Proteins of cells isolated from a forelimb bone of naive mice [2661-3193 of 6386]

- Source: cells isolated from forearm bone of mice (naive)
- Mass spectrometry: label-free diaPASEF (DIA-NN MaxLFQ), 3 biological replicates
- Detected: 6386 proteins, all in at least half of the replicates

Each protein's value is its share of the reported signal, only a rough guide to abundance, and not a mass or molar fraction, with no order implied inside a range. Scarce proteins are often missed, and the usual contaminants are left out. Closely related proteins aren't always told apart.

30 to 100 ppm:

| gene | protein name |
| --- | --- |
| Abca13 | ATP-binding cassette sub-family A member 13 |
| Abca17 | ATP-binding cassette sub-family A member 17 |
| Abca5 | Cholesterol transporter ABCA5 |
| Abcc3 | ATP-binding cassette sub-family C member 3 |
| Abcd3 | ATP-binding cassette sub-family D member 3 |
| Abcf2 | ATP-binding cassette sub-family F member 2 |
| Abcg2 | Broad substrate specificity ATP-binding cassette transporter ABCG2 |
| Abl1/Abl2 | Tyrosine-protein kinase ABL1 |
| Acaca | Acetyl-CoA carboxylase 1 |
| Acat2 | Acetyl-CoA acetyltransferase, cytosolic |
| Aco1 | Cytoplasmic aconitate hydratase |
| Acot13 | Acyl-coenzyme A thioesterase 13 |
| Acot2 | Acyl-coenzyme A thioesterase 2, mitochondrial |
| Acp4 | Testicular acid phosphatase |
| Acsl6 | Long-chain-fatty-acid--CoA ligase 6 |
| Adrm1 | Proteasomal ubiquitin receptor ADRM1 |
| Aga | N(4)-(beta-N-acetylglucosaminyl)-L-asparaginase |
| Ahctf1 | Protein ELYS |
| Akr1b8 | Aldose reductase-related protein 2 |
| Akt1 | RAC-alpha serine/threonine-protein kinase |
| Alas2 | 5-aminolevulinate synthase, erythroid-specific, mitochondrial |
| Aldh1a7 | Aldehyde dehydrogenase, cytosolic 1 |
| Aldh1b1 | Aldehyde dehydrogenase X, mitochondrial |
| Amdhd2 | N-acetylglucosamine-6-phosphate deacetylase |
| Ampd3 | AMP deaminase 3 |
| Ankrd11 | Ankyrin repeat domain-containing protein 11 |
| Ankrd17 | Ankyrin repeat domain-containing protein 17 |
| Anxa8 | Annexin A8 |
| Aoah | Acyloxyacyl hydrolase |
| Ap1s2 | AP-1 complex subunit sigma-2 |
| Ap3b1 | AP-3 complex subunit beta-1 |
| Ap3d1 | AP-3 complex subunit delta-1 |
| Ap3m1 | AP-3 complex subunit mu-1 |
| Ap3s1 | AP-3 complex subunit sigma-1 |
| Apaf1 | Apoptotic protease-activating factor 1 |
| Appl1 | DCC-interacting protein 13-alpha |
| Appl2 | DCC-interacting protein 13-beta |
| Aqr | RNA helicase aquarius |
| Arf5 | ADP-ribosylation factor 5 |
| Arfgef2 | Brefeldin A-inhibited guanine nucleotide-exchange protein 2 |
| Arhgap15 | Rho GTPase-activating protein 15 |
| Arhgap30 | Rho GTPase-activating protein 30 |
| Arhgef18 | Rho guanine nucleotide exchange factor 18 |
| Arhgef7 | Rho guanine nucleotide exchange factor 7 |
| Arid1b | AT-rich interactive domain-containing protein 1B |
| Arid3b | AT-rich interactive domain-containing protein 3B |
| Arl1 | ADP-ribosylation factor-like protein 1 |
| Arl11 | ADP-ribosylation factor-like protein 11 |
| Armc1 | Armadillo repeat-containing protein 1 |
| Ash2l | Set1/Ash2 histone methyltransferase complex subunit ASH2 |
| Asrgl1 | Isoaspartyl peptidase/L-asparaginase |
| Atl2 | Atlastin-2 |
| Atp13a1 | Endoplasmic reticulum transmembrane helix translocase |
| Atp2b1 | Plasma membrane calcium-transporting ATPase 1 |
| Atp2b4 | Plasma membrane calcium-transporting ATPase 4 |
| Atp6ap2 | Renin receptor |
| Auh | Methylglutaconyl-CoA hydratase, mitochondrial |
| Aup1 | Lipid droplet-regulating VLDL assembly factor AUP1 |
| Bacc1 | BPTF-associated chromatin complex component 1 |
| Bag2 | BAG family molecular chaperone regulator 2 |
| Bbox1 | Gamma-butyrobetaine dioxygenase |
| Bccip | BRCA2 and CDKN1A-interacting protein |
| Bcl10 | B-cell lymphoma/leukemia 10 |
| Bcl2l13 | Bcl-2-like protein 13 |
| Bgn | Biglycan |
| Bicd2 | Protein bicaudal D homolog 2 |
| Bloc1s2 | Biogenesis of lysosome-related organelles complex 1 subunit 2 |
| Bop1 | Ribosome biogenesis protein BOP1 |
| Brd7 | Bromodomain-containing protein 7 |
| Bsdc1 | BSD domain-containing protein 1 |
| C7 | Complement component C7 |
| Cavin1 | Caveolae-associated protein 1 |
| Cavin2 | Caveolae-associated protein 2 |
| Cc2d1b | Coiled-coil and C2 domain-containing protein 1B |
| Ccdc9 | Coiled-coil domain-containing protein 9 |
| Ccnk | Cyclin-K |
| Ccny | Cyclin-Y |
| Ccz1 | Vacuolar fusion protein CCZ1 homolog |
| Cd1d1/Cd1d2 | Antigen-presenting glycoprotein CD1d1 |
| Cd37 | Leukocyte antigen CD37 |
| Cd93 | Complement component C1q receptor |
| Cdc26 | Anaphase-promoting complex subunit CDC26 |
| Cdc42bpa | Serine/threonine-protein kinase MRCK alpha |
| Cdh2 | Cadherin-2 |
| Cdk10 | Cyclin-dependent kinase 10 |
| Cdk11b | Cyclin-dependent kinase 11B |
| Cdk2 | Cyclin-dependent kinase 2 |
| Cdk4 | Cyclin-dependent kinase 4 |
| Cdk5rap3 | CDK5 regulatory subunit-associated protein 3 |
| Cdk6 | Cyclin-dependent kinase 6 |
| Cdkl5 | Cyclin-dependent kinase-like 5 |
| Celf1 | CUGBP Elav-like family member 1 |
| Cemip | Cell migration-inducing and hyaluronan-binding protein |
| Cemip2 | Cell surface hyaluronidase |
| Cenpp | Centromere protein P |
| Cep170b | Centrosomal protein of 170 kDa protein B |
| Cetn2 | Centrin-2 |
| Chac2 | Putative glutathione-specific gamma-glutamylcyclotransferase 2 |
| Chchd2 | Coiled-coil-helix-coiled-coil-helix domain-containing protein 2 |
| Chm | Rab proteins geranylgeranyltransferase component A 1 |
| Chmp7 | Charged multivesicular body protein 7 |
| Cip2a | Protein CIP2A |
| Clip2 | CAP-Gly domain-containing linker protein 2 |
| Clpp | ATP-dependent Clp protease proteolytic subunit, mitochondrial |
| Clpx | ATP-dependent clpX-like chaperone, mitochondrial |
| Cltb | Clathrin light chain B |
| Cmc1 | COX assembly mitochondrial protein homolog |
| Cnot11 | CCR4-NOT transcription complex subunit 11 |
| Cnot3 | CCR4-NOT transcription complex subunit 3 |
| Cnpy3 | Protein canopy homolog 3 |
| Col11a1 | Collagen alpha-1(XI) chain |
| Col11a2 | Collagen alpha-2(XI) chain |
| Col12a1 | Collagen alpha-1(XII) chain |
| Commd9 | COMM domain-containing protein 9 |
| Cops3 | COP9 signalosome complex subunit 3 |
| Cops8 | COP9 signalosome complex subunit 8 |
| Cp | Ceruloplasmin |
| Cplx3 | Complexin-3 |
| Cpsf2 | Cleavage and polyadenylation specificity factor subunit 2 |
| Crat | Carnitine O-acetyltransferase |
| Creld1 | Protein disulfide isomerase Creld1 |
| Crip2 | Cysteine-rich protein 2 |
| Crk | Adapter molecule crk |
| Crtc2 | CREB-regulated transcription coactivator 2 |
| Cst3 | Cystatin-C |
| Cstdc4 | Cystatin domain-containing 4 |
| Cstf2/Cstf2t | Cleavage stimulation factor subunit 2 |
| Ctdspl2 | CTD small phosphatase-like protein 2 |
| Ctnnd1 | Catenin delta-1 |
| Ctps1 | CTP synthase 1 |
| Cul1 | Cullin-1 |
| Cul3 | Cullin-3 |
| Cul4a | Cullin-4A |
| Cwf19l1 | CWF19-like protein 1 |
| Dctn3 | Dynactin subunit 3 |
| Dctn6 | Dynactin subunit 6 |
| Ddah2 | Putative hydrolase DDAH2 |
| Ddx24 | ATP-dependent RNA helicase DDX24 |
| Ddx50 | ATP-dependent RNA helicase DDX50 |
| Dhodh | Dihydroorotate dehydrogenase (quinone), mitochondrial |
| Dhx16 | RNA helicase |
| Dhx36 | ATP-dependent DNA/RNA helicase DHX36 |
| Dido1 | Death-inducer obliterator 1 |
| Dlgap4 | Disks large-associated protein 4 |
| Dnajc17 | DnaJ homolog subfamily C member 17 |
| Dnph1 | 5-hydroxymethyl-dUMP N-hydrolase |
| Dock10 | Dedicator of cytokinesis protein 10 |
| Dock11 | Dedicator of cytokinesis protein 11 |
| Dst | Dystonin |
| Dynlrb1 | Dynein light chain roadblock-type 1 |
| Ecpas | Proteasome adapter and scaffold protein ECM29 |
| Eef2k | Eukaryotic elongation factor 2 kinase |
| Ehbp1 | EH domain-binding protein 1 |
| Ehd3 | EH domain-containing protein 3 |
| Ehmt2 | Histone-lysine N-methyltransferase EHMT2 |
| Eif2a | Eukaryotic translation initiation factor 2A |
| Emc8 | ER membrane protein complex subunit 8 |
| Eml3 | Echinoderm microtubule-associated protein-like 3 |
| Endod1 | Endonuclease domain-containing 1 protein |
| Esyt2 | Extended synaptotagmin-2 |
| Etv6 | Transcription factor ETV6 |
| Exoc1 | Exocyst complex component 1 |
| Exoc3 | Exocyst complex component 3 |
| Exoc5 | Exocyst complex component 5 |
| Exoc6b | Exocyst complex component 6B |
| Exoc8 | Exocyst complex component 8 |
| Exosc4 | Exosome complex component RRP41 |
| Faf2 | FAS-associated factor 2 |
| Fam32a | Protein FAM32A |
| Fam91a1 | Protein FAM91A1 |
| Fbn1 | Fibrillin-1 |
| Fcho1 | F-BAR domain only protein 1 |
| Fcho2 | F-BAR domain only protein 2 |
| Fcrla | Fc receptor-like A |
| Fdxr | NADPH:adrenodoxin oxidoreductase, mitochondrial |
| Fhl3 | Four and a half LIM domains protein 3 |
| Fip1l1 | Pre-mRNA 3'-end-processing factor FIP1 |
| Fkbp11 | Peptidyl-prolyl cis-trans isomerase FKBP11 |
| Fkbp9 | Peptidyl-prolyl cis-trans isomerase FKBP9 |
| Fnta | Protein farnesyltransferase/geranylgeranyltransferase type-1 subunit alpha |
| Fryl | FRY-like transcription coactivator |
| Ftsj3 | pre-rRNA 2'-O-ribose RNA methyltransferase FTSJ3 |
| Fxr1 | RNA-binding protein FXR1 |
| Fyttd1 | UAP56-interacting factor |
| Gapvd1 | GTPase-activating protein and VPS9 domain-containing protein 1 |
| Gatm | Glycine amidinotransferase, mitochondrial |
| Gba1 | Lysosomal acid glucosylceramidase |
| Gbf1 | Golgi-specific brefeldin A-resistance guanine nucleotide exchange factor 1 |
| Gga1 | ADP-ribosylation factor-binding protein GGA1 |
| Gins3 | DNA replication complex GINS protein PSF3 |
| Gins4 | DNA replication complex GINS protein SLD5 |
| Glmp | Glycosylated lysosomal membrane protein |
| Glul | Glutamine synthetase |
| Gnaz | Guanine nucleotide-binding protein G(z) subunit alpha |
| Gng5 | Guanine nucleotide-binding protein G(I)/G(S)/G(O) subunit gamma-5 |
| Gnpda1 | Glucosamine-6-phosphate deaminase 1 |
| Golga2 | Golgin subfamily A member 2 |
| Golim4 | Golgi integral membrane protein 4 |
| Golm1 | Golgi membrane protein 1 |
| Gphn | Gephyrin |
| Grhl2 | Grainyhead-like protein 2 homolog |
| Gripap1 | GRIP1-associated protein 1 |
| Gtf2f1 | General transcription factor IIF subunit 1 |
| Guk1 | Guanylate kinase |
| Gvin1 | Interferon-induced very large GTPase 1 |
| H2-Eb1 | H-2 class II histocompatibility antigen, E-B beta chain |
| Haus1 | HAUS augmin-like complex subunit 1 |
| Hbb-y | Hemoglobin subunit epsilon-Y2 |
| Hdac4 | Histone deacetylase 4 |
| Heatr3 | HEAT repeat-containing protein 3 |
| Hectd1 | E3 ubiquitin-protein ligase HECTD1 |
| Hells | Lymphocyte-specific helicase |
| Hgh1 | Protein HGH1 homolog |
| Hint2 | Adenosine 5'-monophosphoramidase HINT2 |
| Hmg20a | High mobility group protein 20A |
| Hsdl2 | Hydroxysteroid dehydrogenase-like protein 2 |
| Hspa14 | Heat shock 70 kDa protein 14 |
| Hspa2 | Heat shock-related 70 kDa protein 2 |
| Hspa4l | Heat shock 70 kDa protein 4L |
| Hspb6 | Heat shock protein beta-6 |
| Hspbp1 | Hsp70-binding protein 1 |
| Hspg2 | Basement membrane-specific heparan sulfate proteoglycan core protein |
| Htatip2 | Protein HTATIP2 |
| Htatsf1 | 17S U2 SnRNP complex component HTATSF1 |
| Iah1 | Isoamyl acetate-hydrolyzing esterase 1 homolog |
| Icam1 | Intercellular adhesion molecule 1 |
| Icam2 | Intercellular adhesion molecule 2 |
| Idi1 | Isopentenyl-diphosphate Delta-isomerase 1 |
| Ifnar2 | Interferon alpha/beta receptor 2 |
| Igf2 | Insulin-like growth factor 2 |
| Igf2r | Cation-independent mannose-6-phosphate receptor |
| Ikzf1 | DNA-binding protein Ikaros |
| Iqsec1 | IQ motif and SEC7 domain-containing protein 1 |
| Irf2bpl | Probable E3 ubiquitin-protein ligase IRF2BPL |
| Irf3 | Interferon regulatory factor 3 |
| Ist1 | IST1 homolog |
| Isy1 | Pre-mRNA-splicing factor ISY1 homolog |
| Itih5 | Inter-alpha-trypsin inhibitor heavy chain H5 |
| Itm2b | Integral membrane protein 2B |
| Iws1 | Protein IWS1 homolog |
| Jakmip2 | Janus kinase and microtubule-interacting protein 2 |
| Jchain | Immunoglobulin J chain |
| Kcnab2 | Voltage-gated potassium channel subunit beta-2 |
| Kiaa0513 | Uncharacterized protein KIAA0513 |
| Kif11 | Kinesin-like protein KIF11 |
| Kif16b | Kinesin-like protein KIF16B |
| Kif2c | Kinesin-like protein KIF2C |
| Kif4 | Chromosome-associated kinesin KIF4 |
| Kpna4 | Importin subunit alpha-3 |
| Lactb2 | Endoribonuclease LACTB2 |
| Lancl2 | LanC-like protein 2 |
| Larp4b | La-related protein 4B |
| Larp7 | La-related protein 7 |
| Lcmt1 | Leucine carboxyl methyltransferase 1 |
| Lgals3bp | Galectin-3-binding protein |
| Lgsn | Lengsin |
| Lig3 | DNA ligase 3 |
| Lpcat1 | Lysophosphatidylcholine acyltransferase 1 |
| Lrrc25 | Leucine-rich repeat-containing protein 25 |
| Lrrc58 | Leucine-rich repeat-containing protein 58 |
| Lsm1 | U6 snRNA-associated Sm-like protein LSm1 |
| Lsm2 | U6 snRNA-associated Sm-like protein LSm2 |
| Lsr | Lipolysis-stimulated lipoprotein receptor |
| Lxn | Latexin |
| Lyar | Cell growth-regulating nucleolar protein |
| Macroh2a2 | Core histone macro-H2A.2 |
| Mafg | Transcription factor MafG |
| Map1a | Microtubule-associated protein 1A |
| Map3k5 | Mitogen-activated protein kinase kinase kinase 5 |
| Mapkapk3 | MAP kinase-activated protein kinase 3 |
| Max | Protein max |
| Mcrip1 | Mapk-regulated corepressor-interacting protein 1 |
| Mctp2 | Multiple C2 and transmembrane domain-containing protein 2 |
| Med8 | Mediator of RNA polymerase II transcription subunit 8 |
| Met | Hepatocyte growth factor receptor |
| Metap1 | Methionine aminopeptidase 1 |
| Mettl2 | tRNA N(3)-cytidine methyltransferase METTL2 |
| Mfap1a/Mfap1b | Microfibrillar-associated protein 1A |
| Mgll | Monoglyceride lipase |
| Mgst1 | Microsomal glutathione S-transferase 1 |
| Mia3 | Transport and Golgi organization protein 1 homolog |
| Mnat1 | CDK-activating kinase assembly factor MAT1 |
| Morc3 | MORC family CW-type zinc finger protein 3 |
| Mpig6b | Megakaryocyte and platelet inhibitory receptor G6b |
| Mrps22 | Small ribosomal subunit protein mS22 |
| Mrps23 | Small ribosomal subunit protein mS23 |
| Mrps31 | Small ribosomal subunit protein mS31 |
| Ms4a1 | B-lymphocyte antigen CD20 |
| Msrb1 | Methionine-R-sulfoxide reductase B1 |
| Mtmr3 | Phosphatidylinositol-3,5-bisphosphate 3-phosphatase MTMR3 |
| Myd88 | Myeloid differentiation primary response protein MyD88 |
| Myl6b | Myosin light chain 6B |
| Myo9b | Unconventional myosin-IXb |
| Myom1 | Myomesin-1 |
| Myot | Myotilin |
| N4bp2l2 | NEDD4-binding protein 2-like 2 |
| Naa10 | N-alpha-acetyltransferase 10 |
| Naa25 | N-alpha-acetyltransferase 25, NatB auxiliary subunit |
| Naa50 | N-alpha-acetyltransferase 50 |
| Nagpa | N-acetylglucosamine-1-phosphodiester alpha-N-acetylglucosaminidase |
| Nalf1 | NALCN channel auxiliary factor 1 |
| Ncaph2 | Condensin-2 complex subunit H2 |
| Nck1 | SH2/SH3 adapter protein Nck1 |
| Ndc80 | Kinetochore protein NDC80 homolog |
| Ndufa8 | NADH dehydrogenase [ubiquinone] 1 alpha subcomplex subunit 8 |
| Ndufb3 | NADH dehydrogenase [ubiquinone] 1 beta subcomplex subunit 3 |
| Ndufb7 | NADH dehydrogenase [ubiquinone] 1 beta subcomplex subunit 7 |
| Ndufb9 | NADH dehydrogenase [ubiquinone] 1 beta subcomplex subunit 9 |
| Nelfb | Negative elongation factor B |
| Nenf | Neudesin |
| Nfasc | Neurofascin |
| Nfkb1 | Nuclear factor NF-kappa-B p105 subunit |
| Nfs1 | Cysteine desulfurase |
| Niban2 | Protein Niban 2 |
| Nipbl | Nipped-B-like protein |
| Nlgn3 | Neuroligin-3 |
| Nmi | N-myc-interactor |
| Noc4l | Nucleolar complex protein 4 homolog |
| Nop53 | Ribosome biogenesis protein NOP53 |
| Nrm | Nurim |
| Nudcd1 | NudC domain-containing protein 1 |
| Nudcd2 | NudC domain-containing protein 2 |
| Nudt4 | Diphosphoinositol polyphosphate phosphohydrolase 2 |
| Nup160 | Nuclear pore complex protein Nup160 |
| Nup88 | Nuclear pore complex protein Nup88 |
| Nxf1 | Nuclear RNA export factor 1 |
| Ogdhl | Oxoglutarate dehydrogenase (succinyl-transferring) |
| Opa3 | Optic atrophy 3 protein homolog |
| Optn | Optineurin |
| Otud5 | OTU domain-containing protein 5 |
| Oxr1 | Oxidation resistance protein 1 |
| P06344 | H-2 class II histocompatibility antigen, A-U beta chain |
| Pacs1 | Phosphofurin acidic cluster sorting protein 1 |
| Padi2 | Protein-arginine deiminase type-2 |
| Pals2 | Protein PALS2 |
| Pbxip1 | Pre-B-cell leukemia transcription factor-interacting protein 1 |
| Pcf11 | Pre-mRNA cleavage complex 2 protein Pcf11 |
| Pcyox1l | Prenylcysteine oxidase 1-like |
| Pdcl | Phosducin-like protein |
| Pdk3 | [Pyruvate dehydrogenase (acetyl-transferring)] kinase isozyme 3, mitochondrial |
| Pdlim2 | PDZ and LIM domain protein 2 |
| Pdpk1 | 3-phosphoinositide-dependent protein kinase 1 |
| Pdxdc1 | Pyridoxal-dependent decarboxylase domain-containing protein 1 |
| Pdxk | Pyridoxal kinase |
| Pea15 | Astrocytic phosphoprotein PEA-15 |
| Pelp1 | Proline-, glutamic acid- and leucine-rich protein 1 |
| Pex14 | Peroxisomal membrane protein PEX14 |
| Pgrmc2 | Membrane-associated progesterone receptor component 2 |
| Pik3cd | Phosphatidylinositol 4,5-bisphosphate 3-kinase catalytic subunit delta isoform |
| Pin4 | Peptidyl-prolyl cis-trans isomerase NIMA-interacting 4 |
| Pithd1 | PITH domain-containing protein 1 |
| Pla2g4a | Cytosolic phospholipase A2 |
| Plaat3 | Phospholipase A and acyltransferase 3 |
| Plekha2 | Pleckstrin homology domain-containing family A member 2 |
| Pmpcb | Mitochondrial-processing peptidase subunit beta |
| Pnkd | Probable thioesterase PNKD |
| Pnpt1 | Polyribonucleotide nucleotidyltransferase 1, mitochondrial |
| Pola1 | DNA polymerase alpha catalytic subunit |
| Pola2 | DNA polymerase alpha subunit B |
| Poldip2 | Polymerase delta-interacting protein 2 |
| Polr2b | DNA-directed RNA polymerase II subunit RPB2 |
| Ppm1f | Protein phosphatase 1F |
| Ppp1r10 | Serine/threonine-protein phosphatase 1 regulatory subunit 10 |
| Ppp1r2 | Protein phosphatase inhibitor 2 |
| Ppp4r1 | Serine/threonine-protein phosphatase 4 regulatory subunit 1 |
| Prpsap2 | Phosphoribosyl pyrophosphate synthase-associated protein 2 |
| Prxl2b | Prostamide/prostaglandin F synthase |
| Psmb5 | Proteasome subunit beta type-5 |
| Psme3ip1 | PSME3-interacting protein |
| Ptgs1 | Prostaglandin G/H synthase 1 |
| Ptpn1 | Tyrosine-protein phosphatase non-receptor type 1 |
| Ptpn12 | Tyrosine-protein phosphatase non-receptor type 12 |
| Ptpn7 | Tyrosine-protein phosphatase non-receptor type 7 |
| Pum3 | Pumilio homolog 3 |
| Pwp1 | Periodic tryptophan protein 1 homolog |
| Q9D9C7 | Uncharacterized protein C3orf62 homolog |
| Rab27b | Ras-related protein Rab-27B |
| Rab31 | Ras-related protein Rab-31 |
| Rabep2 | Rab GTPase-binding effector protein 2 |
| Rad50 | DNA repair protein RAD50 |
| Rae1 | mRNA export factor |
| Ranbp10 | Ran-binding protein 10 |
| Rap1gds1 | Rap1 GTPase-GDP dissociation stimulator 1 |
| Rap2c | Ras-related protein Rap-2c |
| Rasa3 | Ras GTPase-activating protein 3 |
| Rassf2 | Ras association domain-containing protein 2 |
| Rbm15 | RNA-binding protein 15 |
| Rbm27 | RNA-binding protein 27 |
| Rbm4/Rbm4b | RNA-binding protein 4 |
| Rcor1 | REST corepressor 1 |
| Rela | Transcription factor p65 |
| Relb | Transcription factor RelB |
| Rer1 | Protein RER1 |
| Rfc1 | Replication factor C subunit 1 |
| Rfc2 | Replication factor C subunit 2 |
| Rfc5 | Replication factor C subunit 5 |
| Rflnb | Refilin-B |
| Rhot1 | Mitochondrial Rho GTPase 1 |
| Rigi | Antiviral innate immune response receptor RIG-I |
| Rin3 | Ras and Rab interactor 3 |
| Rnaseh2b | Ribonuclease H2 subunit B |
| Rnf126 | E3 ubiquitin-protein ligase RNF126 |
| Rnf20 | E3 ubiquitin-protein ligase BRE1A |
| Rock2 | Rho-associated protein kinase 2 |
| Rpa3 | Replication protein A 14 kDa subunit |
| Rpl13a | Large ribosomal subunit protein uL13 |
| Rtl5 | Retrotransposon Gag-like protein 5 |
| Ryr2 | Ryanodine receptor 2 |
| Sacm1l | Phosphatidylinositol-3-phosphatase SAC1 |
| Safb2 | Scaffold attachment factor B2 |
| Sbno2 | Protein strawberry notch homolog 2 |
| Scamp3 | Secretory carrier-associated membrane protein 3 |
| Scpep1 | Retinoid-inducible serine carboxypeptidase |
| Scrn2 | Secernin-2 |
| Sdcbp | Syntenin-1 |
| Sec23ip | SEC23-interacting protein |
| Sec24c | Sec24-related gene family, member C (S. cerevisiae) |
| Sec63 | Translocation protein SEC63 homolog |
| Selenof | Selenoprotein F |
| Sell | L-selectin |
| Sema4a | Semaphorin-4A |
| Sephs2 | Selenide, water dikinase 2 |
| Septin1 | Septin-1 |
| Septin5 | Septin-5 |
| Septin6 | Septin-6 |
| Serf2 | Small EDRK-rich factor 2 |
| Serpina1d | Alpha-1-antitrypsin 1-4 |
| Sf3a2 | Splicing factor 3A subunit 2 |
| Sgpl1 | Sphingosine-1-phosphate lyase 1 |
| Siglec12 | Sialic acid-binding Ig-like lectin 12 |
| Sirt2 | NAD-dependent protein deacetylase sirtuin-2 |
| Slc38a5 | Sodium-coupled neutral amino acid transporter 5 |
| Slc39a10 | Zinc transporter ZIP10 |
| Slc4a10 | Sodium-driven chloride bicarbonate exchanger |
| Slirp | SRA stem-loop-interacting RNA-binding protein, mitochondrial |
| Slpi | Antileukoproteinase |
| Sltm | SAFB-like transcription modulator |
| Smim11 | Small integral membrane protein 11 |
| Smndc1 | Survival of motor neuron-related-splicing factor 30 |
| Snrpd1 | Small nuclear ribonucleoprotein Sm D1 |
| Snx27 | Sorting nexin-27 |
| Spast | Spastin |
| Sptlc1 | Serine palmitoyltransferase 1 |
| Srp14 | Signal recognition particle 14 kDa protein |
| Srp72 | Signal recognition particle subunit SRP72 |
| Srpra | Signal recognition particle receptor subunit alpha |
| Srprb | Signal recognition particle receptor subunit beta |
| Stag1 | Cohesin subunit SA-1 |
| Stag2 | Cohesin subunit SA-2 |
| Stat6 | Signal transducer and transcription activator 6 |
| Steep1 | STING ER exit protein |
| Stfa1 | Stefin-1 |
| Stk17b | Serine/threonine-protein kinase 17B |
| Stk38 | Serine/threonine-protein kinase 38 |
| Strn3 | Striatin-3 |
| Stub1 | E3 ubiquitin-protein ligase CHIP |
| Stxbp5 | Syntaxin-binding protein 5 |
| Surf1 | Surfeit locus protein 1 |
| Surf4 | Surfeit locus protein 4 |
| Surf6 | Surfeit locus protein 6 |
| Swi5 | DNA repair protein SWI5 homolog |
| Syf2 | Pre-mRNA-splicing factor SYF2 |
| Synj2bp | Synaptojanin-2-binding protein |
| Syt9 | Synaptotagmin-9 |
| Tapt1 | Transmembrane anterior posterior transformation protein 1 |
| Tars1 | Threonine--tRNA ligase 1, cytoplasmic |
| Tbc1d10b | TBC1 domain family member 10B |
| Tbc1d10c | Carabin |
| Tbc1d15 | TBC1 domain family member 15 |
| Themis2 | Protein THEMIS2 |
| Thumpd3 | tRNA (guanine(6)-N(2))-methyltransferase THUMP3 |
| Ticrr | Treslin |
| Tifa | TRAF-interacting protein with FHA domain-containing protein A |
| Timeless | Protein timeless homolog |
| Timm10 | Mitochondrial import inner membrane translocase subunit Tim10 |
| Tm9sf2 | Transmembrane 9 superfamily member 2 |
| Tm9sf3 | Transmembrane 9 superfamily member 3 |
| Tm9sf4 | Transmembrane 9 superfamily member 4 |
| Tmem109 | Voltage-gated monoatomic cation channel TMEM109 |
| Tmod1 | Tropomodulin-1 |
| Tnnc1 | Troponin C, slow skeletal and cardiac muscles |
| Tns1 | Tensin-1 |
| Tp53bp1 | TP53-binding protein 1 |
| Trappc8 | Trafficking protein particle complex 8 |
| Trim32 | E3 ubiquitin-protein ligase TRIM32 |
| Tsg101 | Tumor susceptibility gene 101 protein |
| Tsnax | Translin-associated protein X |
| Tssc4 | U5 small nuclear ribonucleoprotein TSSC4 |
| Tuba8 | Tubulin alpha-8 chain |
| Tubb1 | Tubulin beta-1 chain |
| Txlna | Alpha-taxilin |
| Txndc9 | Thioredoxin domain-containing protein 9 |
| Uba5 | Ubiquitin-like modifier-activating enzyme 5 |
| Uba6 | Ubiquitin-like modifier-activating enzyme 6 |
| Ube2g2 | Ubiquitin-conjugating enzyme E2 G2 |
| Ube3a | Ubiquitin-protein ligase E3A |
| Ubqln4 | Ubiquilin-4 |
| Ubr7 | Putative E3 ubiquitin-protein ligase UBR7 |
| Uchl4/Uchl3 | Ubiquitin carboxyl-terminal hydrolase isozyme L4 |
| Ufsp2 | Ufm1-specific protease 2 |
| Unc13d | Protein unc-13 homolog D |
| Unc79 | Protein unc-79 homolog |
| Usp13 | Ubiquitin carboxyl-terminal hydrolase 13 |
| Usp24 | Ubiquitin carboxyl-terminal hydrolase 24 |
| Usp25 | Ubiquitin carboxyl-terminal hydrolase 25 |
| Usp47 | Ubiquitin carboxyl-terminal hydrolase 47 |
| Vac14 | Protein VAC14 homolog |
| Vbp1 | Prefoldin subunit 3 |
| Vcpip1 | Deubiquitinating protein VCPIP1 |
| Vnn1 | Pantetheinase |
| Vps36 | Vacuolar protein-sorting-associated protein 36 |
| Vps41 | Vacuolar protein sorting-associated protein 41 homolog |
| Vrk3 | Serine/threonine-protein kinase VRK3 |
| Vtn | Vitronectin |
| Vwf | von Willebrand factor |
| Wapl | Wings apart-like protein homolog |
| Wdr26 | WD repeat-containing protein 26 |
| Wdr33 | pre-mRNA 3' end processing protein WDR33 |
| Wdr37 | WD repeat-containing protein 37 |
| Wdr5 | WD repeat-containing protein 5 |
| Xkr7 | XK-related protein 7 |
| Zc3h11a | Zinc finger CCCH domain-containing protein 11A |
| Zc3h18 | Zinc finger CCCH domain-containing protein 18 |
| Zcchc8 | Zinc finger CCHC domain-containing protein 8 |
| Zfand2b | AN1-type zinc finger protein 2B |
| Zfand6 | AN1-type zinc finger protein 6 |
| Zfp292 | Zinc finger protein 292 |
| Zfr | Zinc finger RNA-binding protein |
| Zfyve19 | Abscission/NoCut checkpoint regulator |
| Zmat2 | Zinc finger matrin-type protein 2 |
| Zmynd8 | Zinc finger, MYND-type-containing 8 |
| Znf592 | Zinc finger protein 592 |
| Znf638 | Zinc finger protein 638 |